Proteome of human Huh7 hepatoma cells 24 h after SARS-CoV-2 infection (1 to 216 of 7584)

Huh7 hepatocellular carcinoma cells were infected with a Swedish clinical isolate of SARS-CoV-2 for 24 hours, one of several human lines tested for their susceptibility to the virus. Whole-cell proteins were labelled with TMTpro tags and analysed by LC-MS/MS against combined human and SARS-CoV-2 sequence databases.

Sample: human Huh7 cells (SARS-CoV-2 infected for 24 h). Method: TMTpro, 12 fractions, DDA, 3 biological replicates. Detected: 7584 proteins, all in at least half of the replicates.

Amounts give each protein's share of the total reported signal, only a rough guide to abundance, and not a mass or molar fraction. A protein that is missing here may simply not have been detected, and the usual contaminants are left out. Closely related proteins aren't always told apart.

Endoplasmic reticulum chaperone BiP (HSPA5) [P11021]: 1.1%; Histone H4 (H4C1) [P62805]: 0.89%; Protein disulfide-isomerase (P4HB) [P07237]: 0.79%; 60 kDa heat shock protein, mitochondrial (HSPD1) [P10809]: 0.77%; Endoplasmin (HSP90B1) [P14625]: 0.75%; Nucleophosmin (NPM1) [P06748]: 0.68%; Glyceraldehyde-3-phosphate dehydrogenase (GAPDH) [P04406]: 0.65%; Spectrin alpha chain, non-erythrocytic 1 (SPTAN1) [Q13813]: 0.59%; Fatty acid synthase (FASN) [P49327]: 0.58%; Nucleolin (NCL) [P19338]: 0.54%; Heterogeneous nuclear ribonucleoprotein U (HNRNPU) [Q00839]: 0.54%; Protein disulfide-isomerase A4 (PDIA4) [P13667]: 0.5%; Ribosome-binding protein 1 (RRBP1) [Q9P2E9]: 0.49%; DNA-dependent protein kinase catalytic subunit (PRKDC) [P78527]: 0.49%; Protein disulfide-isomerase A3 (PDIA3) [P30101]: 0.48%; Spectrin beta chain, non-erythrocytic 1 (SPTBN1) [Q01082]: 0.45%; Keratin, type I cytoskeletal 18 (KRT18) [P05783]: 0.43%; Calreticulin (CALR) [P27797]: 0.43%; Stress-70 protein, mitochondrial (HSPA9) [P38646]: 0.4%; Heterogeneous nuclear ribonucleoprotein M (HNRNPM) [P52272]: 0.4%.
Neuroblast differentiation-associated protein AHNAK (AHNAK) [Q09666]: 0.39%; Peptidyl-prolyl cis-trans isomerase A (PPIA) [P62937]: 0.37%; Heat shock cognate 71 kDa protein (HSPA8) [P11142]: 0.37%; 10 kDa heat shock protein, mitochondrial (HSPE1) [P61604]: 0.35%; Leucine-rich PPR motif-containing protein, mitochondrial (LRPPRC) [P42704]: 0.34%; Elongation factor 2 (EEF2) [P13639]: 0.32%; Poly [ADP-ribose] polymerase 1 (PARP1) [P09874]: 0.32%; Pyruvate kinase PKM (PKM) [P14618]: 0.3%; ATP synthase F(1) complex subunit alpha, mitochondrial (ATP5F1A) [P25705]: 0.3%; Dolichyl-diphosphooligosaccharide--protein glycosyltransferase subunit 1 (RPN1) [P04843]: 0.29%; Heterogeneous nuclear ribonucleoprotein A1 (HNRNPA1) [P09651]: 0.28%; Alpha-enolase (ENO1) [P06733]: 0.27%; Elongation factor 1-alpha 1 (EEF1A1) [P68104]: 0.27%; Calnexin (CANX) [P27824]: 0.26%; Heterogeneous nuclear ribonucleoproteins A2/B1 (HNRNPA2B1) [P22626]: 0.26%; Annexin A6 (ANXA6) [P08133]: 0.26%; Peptidyl-prolyl cis-trans isomerase B (PPIB) [P23284]: 0.25%; Pyruvate carboxylase, mitochondrial (PC) [P11498]: 0.25%; Hypoxia up-regulated protein 1 (HYOU1) [Q9Y4L1]: 0.25%; Cytoskeleton-associated protein 4 (CKAP4) [Q07065]: 0.25%.
Kinectin (KTN1) [Q86UP2]: 0.24%; Nucleolar RNA helicase 2 (DDX21) [Q9NR30]: 0.23%; Fructose-bisphosphate aldolase A (ALDOA) [P04075]: 0.23%; Plectin (PLEC) [Q15149]: 0.23%; Sarcoplasmic/endoplasmic reticulum calcium ATPase 2 (ATP2A2) [P16615]: 0.23%; Prelamin-A/C (LMNA) [P02545]: 0.23%; Heat shock protein HSP 90-beta (HSP90AB1) [P08238]: 0.22%; Microsomal triglyceride transfer protein large subunit (MTTP) [P55157]: 0.22%; Large ribosomal subunit protein uL30 (RPL7) [P18124]: 0.22%; Lamin-B1 (LMNB1) [P20700]: 0.21%; Peroxiredoxin-1 (PRDX1) [Q06830]: 0.21%; T-complex protein 1 subunit epsilon (CCT5) [P48643]: 0.21%; Filamin-A (FLNA) [P21333]: 0.21%; Splicing factor, proline- and glutamine-rich (SFPQ) [P23246]: 0.2%; Heterogeneous nuclear ribonucleoprotein K (HNRNPK) [P61978]: 0.2%; Cytoplasmic dynein 1 heavy chain 1 (DYNC1H1) [Q14204]: 0.2%; Large ribosomal subunit protein eL6 (RPL6) [Q02878]: 0.19%; Carbamoyl-phosphate synthase [ammonia], mitochondrial (CPS1) [P31327]: 0.19%; Transitional endoplasmic reticulum ATPase (VCP) [P55072]: 0.19%; Large ribosomal subunit protein eL8 (RPL7A) [P62424]: 0.19%.
X-ray repair cross-complementing protein 5 (XRCC5) [P13010]: 0.19%; Myosin-9 (MYH9) [P35579]: 0.19%; Annexin A2 (ANXA2) [P07355]: 0.19%; Peroxisomal multifunctional enzyme type 2 (HSD17B4) [P51659]: 0.19%; ATP synthase F(1) complex subunit beta, mitochondrial (ATP5F1B) [P06576]: 0.19%; Small ribosomal subunit protein uS17 (RPS11) [P62280]: 0.19%; Filamin-B (FLNB) [O75369]: 0.18%; Heterogeneous nuclear ribonucleoprotein A3 (HNRNPA3) [P51991]: 0.18%; Heterogeneous nuclear ribonucleoprotein L (HNRNPL) [P14866]: 0.18%; Small ribosomal subunit protein eS1 (RPS3A) [P61247]: 0.18%; ATP-citrate synthase (ACLY) [P53396]: 0.18%; Serine hydroxymethyltransferase, mitochondrial (SHMT2) [P34897]: 0.18%; Solute carrier family 25 member 3 (SLC25A3) [Q00325]: 0.18%; Small ribosomal subunit protein uS15 (RPS13) [P62277]: 0.17%; Glucosidase 2 subunit beta (PRKCSH) [P14314]: 0.17%; Insulin-like growth factor 2 mRNA-binding protein 1 (IGF2BP1) [Q9NZI8]: 0.17%; Delta-1-pyrroline-5-carboxylate synthase (ALDH18A1) [P54886]: 0.17%; T-complex protein 1 subunit theta (CCT8) [P50990]: 0.17%; ATP-dependent RNA helicase A (DHX9) [Q08211]: 0.17%; Proliferation marker protein Ki-67 (MKI67) [P46013]: 0.17%.
Matrin-3 (MATR3) [P43243]: 0.17%; Neutral alpha-glucosidase AB (GANAB) [Q14697]: 0.17%; Large ribosomal subunit protein uL4 (RPL4) [P36578]: 0.17%; Long-chain-fatty-acid--CoA ligase 4 (ACSL4) [O60488]: 0.17%; Aldehyde dehydrogenase 1A1 (ALDH1A1) [P00352]: 0.17%; DNA topoisomerase 2-alpha (TOP2A) [P11388]: 0.17%; Nucleoprotein TPR (TPR) [P12270]: 0.16%; Clathrin heavy chain 1 (CLTC) [Q00610]: 0.16%; Bifunctional glutamate/proline--tRNA ligase (EPRS1) [P07814]: 0.16%; Eukaryotic translation initiation factor 4 gamma 1 (EIF4G1) [Q04637]: 0.16%; T-complex protein 1 subunit delta (CCT4) [P50991]: 0.16%; Heterogeneous nuclear ribonucleoproteins C1/C2 (HNRNPC) [P07910]: 0.16%; X-ray repair cross-complementing protein 6 (XRCC6) [P12956]: 0.16%; Small ribosomal subunit protein uS5 (RPS2) [P15880]: 0.16%; Trifunctional enzyme subunit alpha, mitochondrial (HADHA) [P40939]: 0.16%; Elongation factor 1-gamma (EEF1G) [P26641]: 0.16%; Elongation factor Tu, mitochondrial (TUFM) [P49411]: 0.15%; Transferrin receptor protein 1 (TFRC) [P02786]: 0.15%; Triosephosphate isomerase (TPI1) [P60174]: 0.15%; Small ribosomal subunit protein uS9 (RPS16) [P62249]: 0.15%.
Large ribosomal subunit protein uL3 (RPL3) [P39023]: 0.15%; T-complex protein 1 subunit beta (CCT2) [P78371]: 0.15%; Isocitrate dehydrogenase [NADP] cytoplasmic (IDH1) [O75874]: 0.14%; Small ribosomal subunit protein uS3 (RPS3) [P23396]: 0.14%; Non-POU domain-containing octamer-binding protein (NONO) [Q15233]: 0.14%; U5 small nuclear ribonucleoprotein 200 kDa helicase (SNRNP200) [O75643]: 0.14%; Interleukin enhancer-binding factor 3 (ILF3) [Q12906]: 0.14%; Alpha-actinin-4 (ACTN4) [O43707]: 0.14%; Heat shock 70 kDa protein 4 (HSPA4) [P34932]: 0.14%; DNA topoisomerase 1 (TOP1) [P11387]: 0.14%; Actin, alpha cardiac muscle 1 (ACTC1) [P68032]: 0.14%; Heterogeneous nuclear ribonucleoprotein D0 (HNRNPD) [Q14103]: 0.14%; Thioredoxin domain-containing protein 5 (TXNDC5) [Q8NBS9]: 0.13%; Alpha-2-macroglobulin receptor-associated protein (LRPAP1) [P30533]: 0.13%; Aspartate aminotransferase, mitochondrial (GOT2) [P00505]: 0.13%; Ribosomal L1 domain-containing protein 1 (RSL1D1) [O76021]: 0.13%; Prohibitin-2 (PHB2) [Q99623]: 0.13%; Calumenin (CALU) [O43852]: 0.13%; Splicing factor 3B subunit 1 (SF3B1) [O75533]: 0.13%; Non-selective voltage-gated ion channel VDAC1 (VDAC1) [P21796]: 0.13%.
Heat shock protein HSP 90-alpha (HSP90AA1) [P07900]: 0.13%; Large ribosomal subunit protein uL1 (RPL10A) [P62906]: 0.13%; Lysine--tRNA ligase (KARS1) [Q15046]: 0.13%; RNA-binding protein Raly (RALY) [Q9UKM9]: 0.13%; Malate dehydrogenase, mitochondrial (MDH2) [P40926]: 0.13%; Heterogeneous nuclear ribonucleoprotein A/B (HNRNPAB) [Q99729]: 0.13%; Histone H1.5 (H1-5) [P16401]: 0.13%; Probable ATP-dependent RNA helicase DDX5 (DDX5) [P17844]: 0.13%; Fatty acid CoA ligase Acsl3 (ACSL3) [O95573]: 0.12%; T-complex protein 1 subunit gamma (CCT3) [P49368]: 0.12%; T-complex protein 1 subunit eta (CCT7) [Q99832]: 0.12%; Alanine--tRNA ligase, cytoplasmic (AARS1) [P49588]: 0.12%; Talin-1 (TLN1) [Q9Y490]: 0.12%; Citrate synthase, mitochondrial (CS) [O75390]: 0.12%; Adenosylhomocysteinase (AHCY) [P23526]: 0.12%; Large ribosomal subunit protein uL11 (RPL12) [P30050]: 0.12%; Small ribosomal subunit protein uS4 (RPS9) [P46781]: 0.12%; Proliferation-associated protein 2G4 (PA2G4) [Q9UQ80]: 0.12%; Transcription intermediary factor 1-beta (TRIM28) [Q13263]: 0.12%; T-complex protein 1 subunit zeta (CCT6A) [P40227]: 0.12%.
Pre-mRNA-processing-splicing factor 8 (PRPF8) [Q6P2Q9]: 0.12%; Non-selective voltage-gated ion channel VDAC2 (VDAC2) [P45880]: 0.12%; Large ribosomal subunit protein uL18 (RPL5) [P46777]: 0.12%; UDP-glucose:glycoprotein glucosyltransferase 1 (UGGT1) [Q9NYU2]: 0.12%; ATP-dependent RNA helicase DHX15 (DHX15) [O43143]: 0.11%; MICOS complex subunit MIC60 (IMMT) [Q16891]: 0.11%; ATP synthase peripheral stalk subunit OSCP, mitochondrial (ATP5PO) [P48047]: 0.11%; ATP-dependent RNA helicase DDX3X (DDX3X) [O00571]: 0.11%; Mitochondrial import receptor subunit TOM70 (TOMM70) [O94826]: 0.11%; Isoleucine--tRNA ligase, cytoplasmic (IARS1) [P41252]: 0.11%; Sodium/potassium-transporting ATPase subunit alpha-1 (ATP1A1) [P05023]: 0.11%; Polypyrimidine tract-binding protein 1 (PTBP1) [P26599]: 0.11%; Staphylococcal nuclease domain-containing protein 1 (SND1) [Q7KZF4]: 0.11%; Double-stranded RNA-specific adenosine deaminase (ADAR) [P55265]: 0.11%; 14-3-3 protein zeta/delta (YWHAZ) [P63104]: 0.11%; Heterogeneous nuclear ribonucleoprotein D-like (HNRNPDL) [O14979]: 0.11%; B-cell receptor-associated protein 31 (BCAP31) [P51572]: 0.11%; Stress-induced-phosphoprotein 1 (STIP1) [P31948]: 0.11%; Small ribosomal subunit protein RACK1 (RACK1) [P63244]: 0.11%; Myosin-10 (MYH10) [P35580]: 0.1%.
Non-selective voltage-gated ion channel VDAC3 (VDAC3) [Q9Y277]: 0.1%; Dihydrolipoyl dehydrogenase, mitochondrial (DLD) [P09622]: 0.1%; Nucleolar and coiled-body phosphoprotein 1 (NOLC1) [Q14978]: 0.1%; Unconventional myosin-Ib (MYO1B) [O43795]: 0.1%; Sterol carrier protein 2 (SCP2) [P22307]: 0.1%; Heterogeneous nuclear ribonucleoprotein R (HNRNPR) [O43390]: 0.1%; Enoyl-CoA hydratase, mitochondrial (ECHS1) [P30084]: 0.1%; Profilin-1 (PFN1) [P07737]: 0.1%; Large ribosomal subunit protein uL23 (RPL23A) [P62750]: 0.1%; Arginine--tRNA ligase, cytoplasmic (RARS1) [P54136]: 0.1%; Small ribosomal subunit protein eS7 (RPS7) [P62081]: 0.1%; DNA damage-binding protein 1 (DDB1) [Q16531]: 0.1%; Eukaryotic initiation factor 4A-I (EIF4A1) [P60842]: 0.1%; E3 SUMO-protein ligase RanBP2 (RANBP2) [P49792]: 0.1%; T-complex protein 1 subunit alpha (TCP1) [P17987]: 0.099%; Vigilin (HDLBP) [Q00341]: 0.099%; NADPH--cytochrome P450 reductase (POR) [P16435]: 0.099%; Electron transfer flavoprotein subunit alpha, mitochondrial (ETFA) [P13804]: 0.098%; 116 kDa U5 small nuclear ribonucleoprotein component (EFTUD2) [Q15029]: 0.098%; Phosphoglycerate kinase 1 (PGK1) [P00558]: 0.098%.
Leucine-rich repeat-containing protein 59 (LRRC59) [Q96AG4]: 0.098%; Glutamine--tRNA ligase (QARS1) [P47897]: 0.098%; Isocitrate dehydrogenase [NADP], mitochondrial (IDH2) [P48735]: 0.098%; Large ribosomal subunit protein uL10 (RPLP0) [P05388]: 0.097%; Ornithine aminotransferase, mitochondrial (OAT) [P04181]: 0.095%; RNA-binding motif protein, X chromosome (RBMX) [P38159]: 0.093%; Eukaryotic translation initiation factor 3 subunit A (EIF3A) [Q14152]: 0.092%; Glucose-6-phosphate isomerase (GPI) [P06744]: 0.092%; Structural maintenance of chromosomes protein 1A (SMC1A) [Q14683]: 0.092%; Thioredoxin-dependent peroxide reductase, mitochondrial (PRDX3) [P30048]: 0.092%; Nucleolar protein 56 (NOP56) [O00567]: 0.091%; Desmoplakin (DSP) [P15924]: 0.091%; 26S proteasome non-ATPase regulatory subunit 2 (PSMD2) [Q13200]: 0.091%; Cullin-associated NEDD8-dissociated protein 1 (CAND1) [Q86VP6]: 0.091%; High mobility group protein B1 (HMGB1) [P09429]: 0.091%; ATP synthase F(1) complex subunit gamma, mitochondrial (ATP5F1C) [P36542]: 0.09%; DNA replication licensing factor MCM4 (MCM4) [P33991]: 0.09%; Alcohol dehydrogenase class-3 (ADH5) [P11766]: 0.09%; Protein disulfide-isomerase A6 (PDIA6) [Q15084]: 0.089%; Fibronectin (FN1) [P02751]: 0.089%.
Heat shock protein 75 kDa, mitochondrial (TRAP1) [Q12931]: 0.089%; Histone H2A type 2-C (H2AC20) [Q16777]: 0.088%; WD repeat-containing protein 1 (WDR1) [O75083]: 0.088%; RNA-binding protein 14 (RBM14) [Q96PK6]: 0.088%; Small ribosomal subunit protein eS19 (RPS19) [P39019]: 0.088%; Myb-binding protein 1A (MYBBP1A) [Q9BQG0]: 0.088%; Mitochondrial proton/calcium exchanger protein (LETM1) [O95202]: 0.088%; Treacle protein (TCOF1) [Q13428]: 0.087%; Serine/arginine-rich splicing factor 3 (SRSF3) [P84103]: 0.087%; Dolichyl-diphosphooligosaccharide--protein glycosyltransferase subunit 2 (RPN2) [P04844]: 0.087%; FACT complex subunit SPT16 (SUPT16H) [Q9Y5B9]: 0.087%; Coatomer subunit alpha (COPA) [P53621]: 0.087%; Methylmalonate-semialdehyde/malonate-semialdehyde dehydrogenase [acylating], mitochondrial (ALDH6A1) [Q02252]: 0.086%; Chromodomain-helicase-DNA-binding protein 4 (CHD4) [Q14839]: 0.085%; Eukaryotic translation initiation factor 2 subunit 3 (EIF2S3) [P41091]: 0.085%; Acyl-CoA 6-desaturase (FADS2) [O95864]: 0.085%.

The profile closely resembles uninfected Huh7 cells. It is dominated by endoplasmic reticulum folding machinery, keratin 18 and liver-type proteins such as microsomal triglyceride transfer protein and pyruvate carboxylase. The study describes the three replicates per group as technical replicates of the LC-MS/MS assay.